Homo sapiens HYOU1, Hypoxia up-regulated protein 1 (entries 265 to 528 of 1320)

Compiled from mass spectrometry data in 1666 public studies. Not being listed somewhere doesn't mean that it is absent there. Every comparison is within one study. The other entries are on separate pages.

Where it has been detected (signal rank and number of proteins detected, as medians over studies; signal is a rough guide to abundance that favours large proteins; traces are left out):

- SK-N-BE(2) cells (Homo sapiens with Human alphaherpesvirus 3) [#250 of 5600 (1 study)]
- mesenchymal stem cells [#230 of 4800 (4 studies, 120 to 500)]
- HCT116 cells [#250 of 5400 (31 studies, middle half 160 to 360)]
- liver endothelial cells [#310 of 8400 (1 study)]
- U2OS cells [#240 of 5000 (19 studies, middle half 150 to 520)]
- prostate cancer cells [#230 of 4500 (4 studies, 8 to 650)]
- EBC-1 cells [#240 of 5000 (2 studies, 88 to 390)]
- SK-N-SH cells (Homo sapiens with Japanese encephalitis virus) [#190 of 3200 (1 study)]
- colon mucosa [#210 of 3700 (4 studies, 180 to 310)]
- MFM223 and MDA-MB-231 cells [#290 of 6900 (1 study)]
- prostate tumor xenograft [#130 of 1500 (1 study)]
- AsPC-1 cells [#220 of 4000 (3 studies, 92 to 400)]
- bone marrow mesenchymal stromal cells [#240 of 4800 (2 studies, 160 to 320)]
- MAST109 cells [#320 of 8700 (1 study)]
- U937 cells [#250 of 5400 (6 studies, 97 to 520)]
- PSN1 cells [#330 of 8900 (1 study)]
- Capan-2 cells [#210 of 3700 (2 studies, 200 to 220)]
- A549 cells (Homo sapiens with Simian adenovirus Y25 with Severe acute respiratory syndrome coronavirus 2) [#280 of 6400 (1 study)]
- 293T cells [#260 of 5400 (2 studies, 190 to 320)]
- osteoblasts [#290 of 7100 (1 study)]
- exocrine pancreas [#270 of 5800 (2 studies, 240 to 290)]
- iPSC-derived astrocytes [#290 of 6800 (4 studies, 100 to 430)]
- exocrine pancreas parenchyma [#170 of 2500 (1 study)]
- kidney tubulointerstitium [#290 of 6800 (1 study)]
- HaCaT cells (Homo sapiens with Human alphaherpesvirus 1) [#270 of 5800 (1 study)]
- paraganglioma [#210 of 3500 (1 study)]
- honeycomb cyst airway [#210 of 3500 (1 study)]
- SIG-M5 cells [#270 of 5800 (1 study)]
- kidney endothelial cells [#330 of 8500 (1 study)]
- lung endothelial cells [#330 of 8500 (1 study)]
- metastatic pancreatic ductal adenocarcinoma tumor [#300 of 7000 (1 study)]
- OPM-2 cells [#320 of 8100 (1 study)]
- iPSC-derived retinal pigment epithelium [#310 of 7600 (1 study)]
- NCI-H292 cells [#160 of 2000 (1 study)]
- decidua [#160 of 1900 (1 study)]
- RD cells [#320 of 7700 (2 studies, 150 to 490)]
- SK-N-SH cells [#210 of 3300 (1 study)]
- HCC38 cells [#110 of 960 (1 study)]
- cartilage chondrocytes [#200 of 3100 (1 study)]
- H441 cells [#320 of 7600 (3 studies, 320 to 460)]
- trophectoderm stem cells [#200 of 3000 (1 study)]
- glioblastoma stem cells [#200 of 2900 (2 studies, 120 to 280)]
- UT-7 cells [#280 of 5900 (1 study)]
- OCI-AML2 cells [#270 of 5200 (2 studies, 250 to 290)]
- CFPAC-1 cells [#180 of 2300 (1 study)]
- chorionic villi [#130 of 1100 (2 studies, 58 to 200)]
- NUGC cells [#180 of 2200 (1 study)]
- HCCLM3 cells [#290 of 5800 (1 study)]
- mesangial cells [#310 of 6800 (1 study)]
- lung tumor [#260 of 4700 (5 studies, 79 to 690)]
- dental pulp stem cells [#250 of 4400 (1 study)]
- KURAMOCHI cells [#270 of 5100 (1 study)]
- BT12 cells [#180 of 2400 (1 study)]
- SNU-423 cells [#310 of 6600 (1 study)]
- olfactory neuroepithelial cells [#210 of 2900 (1 study)]
- SK-N-SH cells (Homo sapiens with West Nile virus) [#220 of 3200 (1 study)]
- intestinal organoid monolayers (Homo sapiens with microbial community) [#300 of 6300 (1 study)]
- 2102Ep cells [#220 of 3200 (1 study)]
- ovarian carcinoma [#260 of 4400 (1 study)]
- mammary xenograft tumor (Homo sapiens with Mus musculus) [#350 of 8100 (1 study)]
- hTERT-BJ-5ta fibroblasts [#190 of 2300 (1 study)]
- medulloblastoma [#340 of 7700 (2 studies, 260 to 420)]
- Huh-7 Lunet cells [#200 of 2700 (1 study)]
- iPSC-derived neural stem cells [#150 of 1500 (1 study)]
- MCF7 cells [#250 of 4100 (38 studies, middle half 150 to 440)]
- SCaBER cells [#290 of 5400 (1 study)]
- SH-SY5Y cells [#330 of 7100 (16 studies, middle half 210 to 440)]
- RPE1 cells [#210 of 3000 (6 studies, 170 to 680)]
- triple-negative breast cancer cells [#190 of 2300 (1 study)]
- KCNR cells [#370 of 8700 (1 study)]
- HPAC cells [#260 of 4300 (2 studies, 210 to 310)]
- blastocyst [#300 of 5800 (1 study)]
- WI-38 cells [#200 of 2500 (1 study)]
- KM12C cells [#330 of 6800 (1 study)]
- RKO cells [#300 of 5600 (8 studies, middle half 240 to 520)]
- brain endothelial cells [#370 of 8500 (1 study)]
- OV231 cells [#340 of 7200 (1 study)]
- PeTa cells [#240 of 3700 (1 study)]
- ileum [#240 of 3500 (1 study)]
- OCI cells [#220 of 2900 (1 study)]
- astrocytes [#260 of 4000 (3 studies, 69 to 300)]
- SUIT-2 cells [#210 of 2500 (1 study)]
- Huh7 cells [#340 of 6500 (14 studies, middle half 140 to 430)]
- iPSC-derived skeletal muscle cells [#140 of 1200 (1 study)]
- Ishikawa cells [#310 of 5400 (2 studies, 160 to 450)]
- EOL-1 cells [#320 of 5900 (1 study)]
- HepaRG cells [#200 of 2200 (3 studies, 120 to 270)]
- BJ-5ta cells [#340 of 6400 (1 study)]
- MCF7-TR cells [#150 of 1300 (1 study)]
- AML blasts [#320 of 5800 (2 studies, 300 to 340)]
- SK-OV-3 cells [#260 of 3900 (5 studies, 100 to 700)]
- CD34+ bone marrow cells [#270 of 4100 (1 study)]
- neural stem cell spheroids [#220 of 2600 (1 study)]
- LS180 cells [#450 of 11000 (1 study)]
- lentoid bodies [#400 of 8700 (1 study)]
- NCI-H838 cells [#240 of 3100 (1 study)]
- prostate cancer organoids [#360 of 7100 (1 study)]
- KG-1 cells [#330 of 6000 (1 study)]
- liver microtissues [#160 of 1300 (1 study)]
- HPNE cells [#300 of 4900 (1 study)]
- OCI-AML5 cells [#330 of 5900 (1 study)]
- A549-hACE2 cells [#360 of 6700 (1 study)]
- peripheral blood leukemia cells [#330 of 5600 (3 studies, 310 to 380)]
- small airway [#220 of 2600 (1 study)]
- HGEK-16 gingival keratinocytes [#240 of 3100 (1 study)]
- pluripotent stem cells [#330 of 5600 (1 study)]
- HEL cells [#330 of 5500 (1 study)]
- bone marrow stromal cells [#230 of 2800 (2 studies, 170 to 300)]
- bone marrow leukemic blasts [#210 of 2200 (1 study)]
- myoblasts [#230 of 2700 (2 studies, 150 to 300)]
- SK-N-BE(2) cells [#360 of 6600 (2 studies, 220 to 500)]
- Caco-2 cells [#300 of 4500 (7 studies, 150 to 570)]
- NCI-H2030 cells [#340 of 5600 (2 studies, 290 to 380)]
- dermal fibroblasts [#330 of 5300 (10 studies, middle half 300 to 490)]
- Flp-In T-REx 293 cells [#410 of 8300 (1 study)]
- HUVEC-CS cells [#350 of 5900 (1 study)]
- Tig120 fibroblasts [#270 of 3500 (1 study)]
- iris [#240 of 2800 (1 study)]
- OECM-1 cells [#370 of 6700 (1 study)]
- CuFi-5 cells [#280 of 3700 (1 study)]
- HPAF-II cells [#280 of 3800 (2 studies, 250 to 310)]
- iPSC-derived cardiomyocyte differentiation culture [#300 of 4400 (1 study)]
- 22Rv1 cells [#320 of 5100 (9 studies, middle half 78 to 380)]
- SK-BR-3 cells [#340 of 5600 (3 studies, 140 to 630)]
- nasal mucosa [#230 of 2400 (2 studies, 210 to 240)]
- Ramos cells [#310 of 4500 (5 studies, 130 to 1200)]
- coronary artery endothelial cells [#290 of 3900 (4 studies, 85 to 400)]
- H4 neuroglioma cells [#270 of 3500 (1 study)]
- A549-ACE2 cells (Homo sapiens with Severe acute respiratory syndrome coronavirus 2) [#350 of 5700 (3 studies, 280 to 1400)]
- WM-266-4 cells [#230 of 2500 (1 study)]
- ReN-derived astrocytes [#220 of 2300 (1 study)]
- iPSC-derived neural stem cells (Homo sapiens with Dengue virus) [#180 of 1500 (1 study)]
- iPSC-derived neural stem cells (Homo sapiens with Zika virus) [#180 of 1500 (1 study)]
- BJ fibroblasts [#240 of 2500 (1 study)]
- K562 cells [#360 of 5900 (24 studies, middle half 250 to 610)]
- SW480 cells [#390 of 6700 (8 studies, middle half 280 to 490)]
- OSU-CLL cells [#140 of 840 (1 study)]
- iPSC-derived cortical neurons [#350 of 5500 (2 studies, 51 to 650)]
- H292 cells [#200 of 1700 (1 study)]
- Expi293F cells [#280 of 3400 (1 study)]
- A549-hACE2 cells (Homo sapiens with Severe acute respiratory syndrome coronavirus 2) [#390 of 6700 (1 study)]
- Huh1 cells [#370 of 5900 (2 studies, 110 to 620)]
- A549-ACE2 cells [#360 of 5700 (3 studies, 250 to 1400)]
- fibroblasts [#360 of 5700 (6 studies, 200 to 620)]
- cardiac fibroblasts [#270 of 3200 (2 studies, 190 to 350)]
- Merkel cell carcinoma xenograft tumor (Homo sapiens with Mus musculus) [#500 of 11000 (1 study)]
- trophectoderm-like cells [#450 of 8600 (1 study)]
- medulloblastoma tumor [#440 of 8300 (1 study)]
- HGEK-16 gingival keratinocytes (Homo sapiens with Aggregatibacter aphrophilus) [#280 of 3300 (1 study)]
- DLD-1 cells [#310 of 4200 (8 studies, middle half 230 to 520)]
- H9 embryonic stem cells [#330 of 4600 (1 study)]
- TIG-3 cells [#400 of 6700 (1 study)]
- LN-229 cells [#220 of 2000 (2 studies, 140 to 290)]
- WaGa cells (Homo sapiens with Merkel cell polyomavirus) [#320 of 4200 (1 study)]
- HGEK-16 gingival keratinocytes (Homo sapiens with Aggregatibacter actinomycetemcomitans) [#280 of 3300 (1 study)]
- endothelial colony forming cells [#450 of 8300 (1 study)]
- epidermal keratinocytes [#270 of 2900 (3 studies, 45 to 2300)]
- spleen [#280 of 3200 (1 study)]
- KM12SM cells [#410 of 6700 (1 study)]
- hepatocytes [#300 of 3500 (7 studies, 130 to 680)]
- keratinocytes [#320 of 4100 (6 studies, 250 to 520)]
- pancreatic ductal adenocarcinoma cells [#190 of 1400 (1 study)]
- DAOY cells [#390 of 5900 (2 studies, 210 to 570)]
- HK-2 cells (Homo sapiens with Severe acute respiratory syndrome coronavirus 2) [#330 of 4300 (1 study)]
- AGS cells [#370 of 5300 (3 studies, 200 to 460)]
- HGEK-16 gingival keratinocytes (Homo sapiens with Aggregatibacter aphrophilus with Aggregatibacter actinomycetemcomitans) [#290 of 3300 (1 study)]
- bronchial epithelial cells (Homo sapiens with Severe acute respiratory syndrome-related coronavirus) [#380 of 5400 (1 study)]
- SCC-25 cells [#290 of 3300 (1 study)]
- SQ20B cells [#290 of 3200 (1 study)]
- ChiPS4 cells [#320 of 3900 (1 study)]
- RPTEC/TERT1 cells [#320 of 4000 (1 study)]
- cerebral organoids [#380 of 5400 (9 studies, middle half 130 to 420)]
- pancreatic tumor [#370 of 5100 (4 studies, 220 to 520)]
- Huh7 cells (Homo sapiens with Poliovirus) [#220 of 1800 (1 study)]
- bronchial epithelial cells (Homo sapiens with Severe acute respiratory syndrome coronavirus 2) [#380 of 5400 (1 study)]
- A2780 cells [#410 of 6100 (4 studies, 34 to 580)]
- MO3.13 cells [#220 of 1800 (4 studies, 190 to 380)]
- HFE cells [#220 of 1700 (1 study)]
- PEO1 cells [#420 of 6300 (1 study)]
- macrophages [#320 of 3600 (2 studies, 190 to 450)]
- monocyte-derived macrophages [#330 of 3900 (10 studies, middle half 200 to 480)]
- A375R cells [#400 of 5600 (1 study)]
- synovial membrane [#440 of 7000 (1 study)]
- NT2 cells [#410 of 6100 (2 studies, 260 to 570)]
- induced neurons [#410 of 5900 (5 studies, 150 to 480)]
- platelets [#300 of 3100 (7 studies, 200 to 630)]
- iPSC-derived cardiomyocytes [#360 of 4600 (8 studies, middle half 240 to 430)]
- LM3 cells [#390 of 5300 (1 study)]
- EA.hy926 cells [#480 of 7900 (2 studies, 300 to 650)]
- CHLA-266 cells [#280 of 2700 (1 study)]
- DU145 cells [#430 of 6200 (2 studies, 400 to 450)]
- OCI-AML3 cells [#360 of 4300 (3 studies, 310 to 770)]
- Burkitt lymphoma tumor [#380 of 4900 (1 study)]
- bronchial epithelial cells [#330 of 3700 (3 studies, 210 to 400)]
- UPMD2 cells [#310 of 3200 (1 study)]
- MV4-11 cells [#440 of 6300 (6 studies, 200 to 860)]
- colorectal cancer organoids [#370 of 4600 (4 studies, 67 to 620)]
- kidney tubules [#390 of 5000 (1 study)]
- skin-derived mast cells [#350 of 4100 (1 study)]
- umbilical vein endothelial cells [#360 of 4100 (6 studies, 150 to 430)]
- AC16 cells (Homo sapiens with Severe acute respiratory syndrome coronavirus 2) [#370 of 4400 (1 study)]
- peripheral blood mononuclear cells [#430 of 5900 (5 studies, 160 to 880)]
- ML-2 cells [#430 of 5800 (1 study)]
- HEK293T cells [#390 of 4900 (49 studies, middle half 280 to 690)]
- cortex-derived Silk-Ovarioids [#140 of 580 (1 study)]
- cancer-associated fibroblasts [#460 of 6700 (2 studies, 100 to 820)]
- skeletal muscle myotubes [#330 of 3400 (2 studies, 170 to 490)]
- Huh7 cells (Homo sapiens with Dengue virus) [#240 of 1800 (1 study)]
- SW48 cells [#330 of 3400 (1 study)]
- MEG-01 cells [#480 of 7300 (2 studies, 370 to 590)]
- MDA-MB-415 cells [#360 of 4000 (1 study)]
- SCC61 cells [#330 of 3300 (1 study)]
- meningioma [#230 of 1600 (2 studies, 220 to 240)]
- hippocampal graft (Homo sapiens with Mus musculus) [#500 of 7600 (1 study)]
- diffuse intrinsic pontine glioma cells [#290 of 2600 (1 study)]
- trophoblast stem cells [#410 of 5200 (2 studies, 85 to 740)]
- pancreatic stellate cells [#300 of 2800 (2 studies, 110 to 500)]
- temporal artery [#380 of 4200 (1 study)]
- podocytes [#300 of 2700 (2 studies, 220 to 380)]
- patient-derived glioblastoma cells [#370 of 4100 (1 study)]
- Panc-1 cells [#440 of 5600 (8 studies, middle half 240 to 460)]
- lymphoma cell lines [#560 of 9100 (1 study)]
- HFE145 cells [#290 of 2400 (1 study)]
- endometrial stromal cells [#210 of 1300 (1 study)]
- peripheral blood AML blasts [#440 of 5500 (1 study)]
- glioma stem cells [#500 of 7000 (3 studies, 59 to 720)]
- placental villi (Homo sapiens with Zika virus) [#340 of 3200 (1 study)]
- colorectal tumor [#380 of 4000 (5 studies, 220 to 520)]
- prostate [#300 of 2500 (4 studies, 260 to 1200)]
- NCI-H1650 cells [#350 of 3300 (1 study)]
- PC-3 and PC-3M cells [#310 of 2600 (1 study)]
- Hs68 cells [#210 of 1200 (1 study)]
- liver [#420 of 4700 (21 studies, middle half 310 to 610)]
- Hs 766T cells [#320 of 2700 (1 study)]
- HCC1937 cells [#390 of 4100 (1 study)]
- melanoma [#530 of 7300 (3 studies, 250 to 1100)]
- SW620 cells [#440 of 5000 (6 studies, 240 to 740)]
- H1688 cells [#290 of 2200 (1 study)]
- skin fibroblasts [#390 of 3900 (10 studies, middle half 230 to 520)]
- 92-1 cells [#340 of 2900 (1 study)]
- MRC-5 cells [#310 of 2400 (2 studies, 180 to 430)]
- placental villi [#360 of 3200 (1 study)]
- testicular peritubular cells [#320 of 2600 (2 studies, 260 to 380)]
- epithelium overlying fibroblastic foci [#310 of 2500 (1 study)]
- C3A cells [#370 of 3400 (1 study)]
- dentate gyrus [#440 of 4900 (1 study)]
- A549 cells (Homo sapiens with Human adenovirus C serotype 5) [#480 of 5600 (1 study)]
- LPS141 cells [#520 of 6600 (1 study)]
- SKOV3-IP1 cells [#510 of 6300 (1 study)]
- HFF-1 cells [#440 of 4700 (4 studies, 180 to 940)]
- HFF-1 cells (Homo sapiens with Monkeypox virus) [#360 of 3000 (1 study)]
- HAP1 cells [#540 of 7000 (12 studies, middle half 260 to 810)]
- neuroepithelial stem cells [#370 of 3200 (1 study)]
- H1944 cells [#340 of 2700 (1 study)]
- nasal epithelium ALI culture (Homo sapiens with Severe acute respiratory syndrome coronavirus 2) [#430 of 4300 (1 study)]
- placenta [#260 of 1600 (3 studies, 67 to 480)]
- breast tumor [#380 of 3200 (9 studies, middle half 300 to 580)]
- organotypic epidermis [#540 of 6700 (1 study)]
- synovial fibroblasts [#420 of 4100 (2 studies, 360 to 480)]
- BE(2)-C cells [#490 of 5400 (2 studies, 230 to 740)]
- bone marrow mesenchymal progenitor cells [#390 of 3500 (1 study)]
- RCC4 cells [#530 of 6300 (1 study)]
- JHOC-5 cells [#550 of 6900 (2 studies, 430 to 670)]
- bile duct [#460 of 4600 (1 study)]